Lipids in store-bought Honeoye strawberry fruit (Fragaria x ananassa), negative-mode lipidomics

Strawberries of the Honeoye variety were bought at a grocery store, washed, chopped, freeze-dried and ground, and their lipids profiled by reversed-phase LC-MS in negative ion mode. The sample was one of six raw foods in a pilot survey of plant food composition. Because negative mode favours acidic lipids, the ranking reflects ionisation efficiency as well as abundance.

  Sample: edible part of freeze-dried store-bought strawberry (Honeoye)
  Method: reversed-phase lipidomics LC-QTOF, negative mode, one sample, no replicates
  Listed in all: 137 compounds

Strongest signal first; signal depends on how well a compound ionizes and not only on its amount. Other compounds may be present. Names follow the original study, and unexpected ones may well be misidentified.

rank,compound
1,Linoleic acid
2,Oleic acid
3,Linolenic acid
4,Arachidic acid
5,PI 16:0_18:2
6,PI 16:0_18:3
7,PE 18:2_18:2
8,PE 34:2
9,PE 18:2_18:3
10,PC 34:2
11,PC 36:4
12,PG 16:0_18:2
13,PI 16:0_18:1
14,PE 16:0_18:3
15,PC 36:5
16,FA 24:0
17,FA 22:0
18,PE 36:3
19,PG 16:0_18:3
20,PC 34:1
21,PG 16:0_18:1
22,PC 36:2
23,PE 34:1
24,FA 20:1
25,HexCer 18:1;O3/24:0;O
26,FA 30:0
27,Cerotic acid
28,FA 23:0
29,PC 35:4
30,PI 18:0_18:3
31,PE 18:3_18:3
32,PI 18:2_18:2
33,PC 18:2_18:3
34,PC 18:1_18:2
35,Montanic acid
36,PE 36:2
37,PE 36:1
38,PE 18:2_24:0
39,PI 18:0_18:2
40,PC 16:0_18:3
41,PE 14:0_18:2
42,PI 18:2_18:3
43,LPC 18:2
44,PC 18:1_18:1
45,PE 18:2_22:0
46,FA 21:0
47,HexCer 14:1;O2/20:0;O
48,FA 32:0
49,PC 32:2
50,PE 14:0_18:3
51,PE 18:0_18:3
52,PG 18:2_18:2
53,HexCer 18:1;O3/25:0;O
54,PG 18:1_18:2
55,LPC 18:1
56,PC 32:1
57,PC 18:3_18:3
58,PI 18:0_18:1
59,Juniperic acid
60,HexCer 18:1;O3/26:0;O
61,PC 34:3
62,PG 18:2_18:3
63,FA 20:2
64,PI 18:3_18:3
65,PE 18:2_20:0
66,PE 38:2
67,FA 29:0
68,PI 14:0_18:2
69,Erucic acid
70,FA 27:0
71,PS 18:0_18:2
72,Cer 18:1;O3/23:0
73,PC 36:1
74,PE 18:3_24:0
75,HexCer 18:1;O3/22:0;O
76,PE 18:3_20:0
77,PS 18:3_20:0
78,PI 14:0_18:1
79,Cer 18:0;O3/24:0
80,PE 18:2_23:0
81,PC 16:0_20:3
82,PS 16:0_18:3
83,PC 43:1
84,LPC 16:0
85,PE 18:3_22:0
86,PE 18:1_24:0
87,HexCer 18:1;O3/23:0;O
88,AcylGlcADG 16:0_18:2_18:3
89,Cer 18:1;O3/25:0
90,PI 17:0_18:2
91,PE 18:2_25:0
92,PE 17:0_18:2
93,Cer 34:1;O2
94,LPE 18:2
95,PC 39:1
96,FA 31:0
97,AcylGlcADG 16:0_18:2_18:2
98,FA 32:1
99,PE 15:0_18:2
100,PS 16:0_18:2
101,PG 18:3_18:3
102,Cer 19:1;O3/23:0
103,PI 15:0_18:2
104,GlcADG 16:0_18:3
105,Cer 19:1;O3/25:0
106,FA 36:0
107,PC 16:0_16:1
108,PE 18:3_20:2
109,Cer 19:0;O3/24:0
110,PE 18:2_20:2
111,LPC 18:0
112,PC 18:0_18:1
113,MGDG 18:1_18:3
114,LPE 24:0
115,Cer 34:0;O2
116,LPI 16:0
117,LPG 16:0
118,FA 34:1
119,LPE 20:0
120,HBMP 16:0_18:2_18:2
121,FA 26:1
122,PI 15:0_18:3
123,LPC 14:0
124,GlcADG 18:2_18:2
125,AcylGlcADG 16:0_16:0_18:3
126,PC 33:2
127,Cer 42:1;O2
128,FA 38:0
129,PC 34:4
130,GlcCer 18:1;O2/22:0
131,PC 35:2
132,PC 35:1
133,Cer 41:1;O2
134,Cer 40:1;O2
135,LPE 17:1
136,Cer 18:1;O2/24:0
137,PE 36:4

Free linoleic, oleic and linolenic acids dominate, followed by free arachidic acid and then linoleate- and linolenate-containing PI, PE and PC species, in line with the polyunsaturated fatty acids abundant in strawberry seeds (achenes), which are included in the whole fruit. Chloroplast lipids such as PG and the galactolipid MGDG are present at lower levels. Free fatty acids can be released during chopping and drying, and the profile comes from a single retail sample.